# SFTPA1 – Pulmonary surfactant-associated protein A in Sus scrofa

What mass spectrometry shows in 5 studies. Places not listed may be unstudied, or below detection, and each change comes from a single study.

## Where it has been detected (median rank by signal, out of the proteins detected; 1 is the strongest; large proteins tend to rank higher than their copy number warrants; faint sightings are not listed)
* lung [rank 140 of 2800 (2 studies, 72 to 220)]
* lung lower lobe [rank 510 of 3200 (1 study)]
* lung upper lobe [rank 490 of 2900 (1 study)]
* lung [rank 1000 of 4200 (2 studies, 630 to 1400)]